Title: Protein abundance in liver of adult male Sprague-Dawley rats on a standard diet [1-372 of 3729]

Livers were taken from adult male Sprague-Dawley rats, identified as prone to obesity, kept on a standard laboratory diet for 12 weeks. They served as untreated controls in a study of the drug disulfiram. Whole-tissue lysates were digested and analysed by label-free mass spectrometry.

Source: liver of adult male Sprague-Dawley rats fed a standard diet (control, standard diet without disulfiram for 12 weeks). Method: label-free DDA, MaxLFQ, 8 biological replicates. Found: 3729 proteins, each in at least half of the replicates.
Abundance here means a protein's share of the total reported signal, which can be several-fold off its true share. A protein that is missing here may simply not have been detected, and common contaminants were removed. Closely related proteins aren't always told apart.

1. Cps1 [5.7%]
2. Hbb [1.9%]
3. Alb [1.5%]
4. Hba1 [1.4%]
5. Aldob [1.2%]
6. Bhmt [1.1%]
7. Atp5f1b [1.1%]
8. Hmgcs2 [1%]
9. Ass1 [0.98%]
10. Aldh2 [0.91%]
11. Cat [0.9%]
12. Actg1 [0.86%]
13. Atp5f1a [0.83%]
14. Acaa2 [0.82%]
15. Gstm2 [0.82%]
16. Adh1 [0.8%]
17. Gsta3 [0.74%]
18. Glud1 [0.74%]
19. Gstm1 [0.72%]
20. Ldha [0.69%]
21. Arg1 [0.67%]
22. Ca3 [0.64%]
23. Pc [0.64%]
24. Hspd1 [0.63%]
25. Aldh6a1 [0.62%]
26. Fabp1 [0.62%]
27. Otc [0.62%]
28. Acsl1 [0.61%]
29. P4hb [0.58%]
30. Mdh2 [0.56%]
31. Gapdh [0.56%]
32. Aldh4a1 [0.51%]
33. Rida [0.5%]
34. Fasn [0.49%]
35. Got2 [0.48%]
36. Gpd1 [0.47%]
37. Cyp2c11 [0.46%]
38. Hspa5 [0.44%]
39. Akr1c9 [0.43%]
40. Tst [0.43%]
41. Eef1a1 [0.43%]
42. Hadh [0.42%]
43. Krt18 [0.41%]
44. Cth [0.41%]
45. Dbi [0.38%]
46. Etfa [0.38%]
47. Krt8 [0.38%]
48. Sod1 [0.38%]
49. Fbp1 [0.36%]
50. Fah [0.36%]
51. Tkt [0.36%]
52. Akr1d1 [0.35%]
53. Aldh8a1 [0.35%]
54. Pdia3 [0.35%]
55. Ddt [0.35%]
56. Eno1 [0.34%]
57. Hadha [0.34%]
58. Mug1 [0.33%]
59. H2ac18 [0.33%]
60. A0A0G2QC06 [0.32%]
61. Comt [0.32%]
62. Ahcy [0.32%]
63. Prdx1 [0.32%]
64. Aldh1l1 [0.32%]
65. Aldh9a1 [0.31%]
66. Hsp90b1 [0.31%]
67. H2bc1 [0.3%]
68. Aldh7a1 [0.3%]
69. Acadl [0.3%]
70. Slc25a13 [0.29%]
71. Echs1 [0.29%]
72. Pygl [0.29%]
73. Hspa8 [0.28%]
74. Rgn [0.28%]
75. Cyb5a [0.28%]
76. Bdh1 [0.27%]
77. Dmgdh [0.27%]
78. Pah [0.27%]
79. Calr [0.27%]
80. H4c2 [0.26%]
81. Hsd17b10 [0.26%]
82. Chdh [0.25%]
83. Ephx1 [0.24%]
84. Pklr [0.23%]
85. Myh9 [0.23%]
86. Acat1 [0.23%]
87. Tubb4b [0.23%]
88. Cyp2d26 [0.23%]
89. Tkfc [0.22%]
90. Baat [0.22%]
91. Ugt2b [0.22%]
92. Selenbp1 [0.22%]
93. Ftcd [0.22%]
94. Ppia [0.21%]
95. Mat1a [0.21%]
96. Hsp90aa1 [0.21%]
97. Hspa9 [0.21%]
98. Gsta1 [0.21%]
99. Cyp2c7 [0.21%]
100. Mdh1 [0.21%]
101. Aldh3a2 [0.21%]
102. Sord [0.21%]
103. Pgk1 [0.2%]
104. Acsm1 [0.2%]
105. Sult1a1 [0.2%]
106. Slc25a5 [0.2%]
107. Etfb [0.2%]
108. Ugt2b15 [0.2%]
109. Idh1 [0.19%]
110. Gpx1 [0.19%]
111. A1m [0.19%]
112. Actn4 [0.18%]
113. Tuba1b [0.18%]
114. Etfdh [0.18%]
115. Pgm1 [0.18%]
116. Eef2 [0.17%]
117. Dld [0.17%]
118. Tpi1 [0.17%]
119. Agxt2 [0.17%]
120. Hpd [0.17%]
121. C3 [0.17%]
122. Adk [0.17%]
123. Ugp2 [0.17%]
124. Acly [0.17%]
125. Vcp [0.17%]
126. Sdha [0.17%]
127. Ces1f [0.16%]
128. Sardh [0.16%]
129. Prdx6 [0.16%]
130. Hspe1 [0.16%]
131. Acadvl [0.16%]
132. Hoga1 [0.16%]
133. Hsp90ab1 [0.16%]
134. Vdac1 [0.16%]
135. Nit2 [0.16%]
136. Cyp2c13 [0.15%]
137. Acadm [0.15%]
138. Uroc1 [0.15%]
139. Phb1 [0.15%]
140. Cyp2e1 [0.15%]
141. Rdh7 [0.15%]
142. Scp2 [0.15%]
143. Cyp2d1 [0.15%]
144. Atp5pd [0.15%]
145. Fh [0.15%]
146. Gbe1 [0.15%]
147. Cltc [0.14%]
148. Ehhadh [0.14%]
149. Dpys [0.14%]
150. Asl [0.14%]
151. Pebp1 [0.14%]
152. Gstz1 [0.14%]
153. Lap3 [0.14%]
154. Hadhb [0.14%]
155. Uox [0.14%]
156. Mgst1 [0.14%]
157. Ces1d [0.14%]
158. Cyb5r3 [0.13%]
159. Upb1 [0.13%]
160. Cyp2a1 [0.13%]
161. Atp5po [0.13%]
162. Decr1 [0.13%]
163. Aco2 [0.13%]
164. Nnt [0.13%]
165. Haao [0.13%]
166. Eci1 [0.13%]
167. Ivd [0.12%]
168. Aass [0.12%]
169. Suclg2 [0.12%]
170. Kyat3 [0.12%]
171. Hsd17b4 [0.12%]
172. Acads [0.12%]
173. Pdia4 [0.12%]
174. Abhd14b [0.12%]
175. Cyp2c23 [0.12%]
176. Acaa1a [0.12%]
177. Aldh1l2 [0.12%]
178. Prdx5 [0.12%]
179. H3-3b [0.12%]
180. Ftl1/Ripor2 [0.12%]
181. Rrbp1 [0.12%]
182. Got1 [0.11%]
183. Hnrnpa2b1 [0.11%]
184. Akr1c12 [0.11%]
185. Pecr [0.11%]
186. P11517 Hemoglobin subunit beta-2 [0.11%]
187. Rpn1 [0.11%]
188. Gnmt [0.11%]
189. Uqcrc1 [0.11%]
190. Aco1 [0.11%]
191. Khk [0.11%]
192. Ak2 [0.11%]
193. Fth1 [0.1%]
194. Atp5pb [0.1%]
195. Acox2 [0.1%]
196. Blvrb [0.1%]
197. Hsd3b5 [0.1%]
198. Mttp [0.1%]
199. Hdlbp [0.1%]
200. Grhpr [0.1%]
201. Tufm [0.1%]
202. Snd1 [0.1%]
203. Abat [0.1%]
204. Atp5f1c [0.1%]
205. Cyp2d3 [0.1%]
206. Mthfd1 [0.1%]
207. Aldh1a1 [0.098%]
208. Iqgap2 [0.097%]
209. Rpn2 [0.097%]
210. LOC100910235 [0.097%]
211. Pdia6 [0.097%]
212. Mug5 [0.097%]
213. Sptan1 [0.096%]
214. Anxa6 [0.095%]
215. Phb2 [0.095%]
216. Pnp [0.094%]
217. Gpi [0.093%]
218. Por [0.093%]
219. Ak4 [0.093%]
220. Sult1e1 [0.092%]
221. Cyp2c6 [0.092%]
222. Adh4 [0.092%]
223. Txn [0.09%]
224. Dhtkd1 [0.09%]
225. Nme2 [0.09%]
226. Park7 [0.09%]
227. Hnrnpa3 [0.089%]
228. Gstt2 [0.089%]
229. Cyp3a2 [0.088%]
230. Sult1b1 [0.088%]
231. Uqcrc2 [0.087%]
232. Fmo3 [0.087%]
233. Akr7a2 [0.086%]
234. Agl [0.086%]
235. Ethe1 [0.085%]
236. Pck1 [0.085%]
237. Suox [0.083%]
238. Sod2 [0.083%]
239. Fmo5 [0.083%]
240. Maob [0.082%]
241. Prdx4 [0.08%]
242. Hal [0.08%]
243. Igg-2a [0.08%]
244. Glyatl1 [0.08%]
245. Shmt2 [0.079%]
246. Mif [0.079%]
247. Acox1 [0.078%]
248. Hbb-b1 [0.078%]
249. Rpsa [0.078%]
250. Nipsnap1 [0.078%]
251. Pcbd1 [0.077%]
252. Cyp4a2 [0.077%]
253. Pgam1 [0.077%]
254. Slc27a2 [0.077%]
255. Cox5a [0.077%]
256. H1-4 [0.076%]
257. Pgd [0.075%]
258. Hnrnpk [0.075%]
259. A0A0G2JTW9 [0.075%]
260. Aldh1b1 [0.075%]
261. P02761 Major urinary protein [0.074%]
262. Akr1a1 [0.074%]
263. Hao1 [0.074%]
264. Ndufs1 [0.074%]
265. Ppa1 [0.073%]
266. Ywhae [0.073%]
267. A0A0G2K549 [0.071%]
268. Hsd11b1 [0.071%]
269. P56571 ES1 protein homolog, mitochondrial [0.071%]
270. Mtch2 [0.071%]
271. Aifm1 [0.07%]
272. Cox4i1 [0.07%]
273. Shmt1 [0.07%]
274. Suclg1 [0.07%]
275. Gcdh [0.07%]
276. Pfn1 [0.069%]
277. Qdpr [0.069%]
278. Aadat [0.069%]
279. Ugdh [0.068%]
280. Hsd17b13 [0.068%]
281. Glyat [0.067%]
282. Ppib [0.067%]
283. Hgd [0.067%]
284. Hpx [0.067%]
285. Rack1 [0.066%]
286. Calm3/Calm2/Calm1 [0.065%]
287. Eif5a [0.065%]
288. Eprs1 [0.064%]
289. Mpst [0.064%]
290. Rpl4 [0.064%]
291. Rps4x [0.063%]
292. Tln1 [0.063%]
293. Hibadh [0.063%]
294. Pbld [0.063%]
295. Psme1 [0.062%]
296. Lmna [0.062%]
297. Ech1 [0.062%]
298. Ces1e [0.062%]
299. Rplp2 [0.061%]
300. Marc1 [0.061%]
301. Rps27a/Uba52/Ubb/… [0.061%]
302. Pcca [0.061%]
303. Esd [0.06%]
304. Cyp2b3 [0.06%]
305. Slc27a5 [0.06%]
306. Amacr [0.06%]
307. Pgrmc1 [0.06%]
308. Rplp0 [0.059%]
309. Echdc3 [0.059%]
310. Apoe [0.059%]
311. Xylb [0.059%]
312. Plec [0.059%]
313. Nadk2 [0.059%]
314. Hsd17b2 [0.058%]
315. Gckr [0.058%]
316. Ttpa [0.058%]
317. Slc25a10 [0.058%]
318. Ywhaz [0.058%]
319. Rps3a [0.058%]
320. Idh2 [0.058%]
321. Flnb [0.057%]
322. Acsl5 [0.057%]
323. Sptbn1 [0.057%]
324. Mt-co2 [0.057%]
325. Hagh [0.057%]
326. Lonp1 [0.057%]
327. Phyh [0.056%]
328. Fn1 [0.056%]
329. Ogdh [0.056%]
330. Q5U2Q3 Ester hydrolase C11orf54 homolog [0.055%]
331. Tpm3 [0.055%]
332. Rplp1 [0.055%]
333. Prdx2 [0.055%]
334. Fahd1 [0.055%]
335. Eef1g [0.054%]
336. Stard10 [0.054%]
337. Hsd17b11 [0.054%]
338. Dlst [0.054%]
339. Ttr [0.054%]
340. Cmbl [0.054%]
341. A0A0G2JUZ5 [0.054%]
342. Sfxn1 [0.054%]
343. P01835 Ig kappa chain C region, B allele [0.054%]
344. Bphl [0.053%]
345. Rpl3 [0.053%]
346. Gdi2 [0.053%]
347. Lrp1 [0.053%]
348. Gulo [0.052%]
349. Sdhb [0.052%]
350. Hint1 [0.052%]
351. AC114845.1 [0.052%]
352. Hnrnpu [0.052%]
353. Hmgcl [0.052%]
354. Canx [0.051%]
355. Uba1 [0.051%]
356. Cfl1 [0.051%]
357. Serpina1 [0.051%]
358. Slc25a1 [0.051%]
359. Glyctk [0.051%]
360. Cpt1a [0.051%]
361. Atp5f1d [0.05%]
362. Pon1 [0.05%]
363. Fga [0.05%]
364. Pls3 [0.049%]
365. Cyp2c12 [0.049%]
366. Rpl10a [0.049%]
367. Gls2 [0.049%]
368. Rps3 [0.049%]
369. Ganab [0.049%]
370. Rpl6 [0.049%]
371. Fgb [0.049%]
372. Cycs [0.048%]

Carbamoyl-phosphate synthase leads the list, and other urea cycle enzymes (argininosuccinate synthase, ornithine transcarbamylase, arginase-1) rank high alongside albumin, aldolase B and betaine–homocysteine methyltransferase, a typical hepatocyte profile. The hemoglobin chains near the top come from blood retained in the tissue. Keratins 8 and 18 are the normal intermediate filaments of hepatocytes.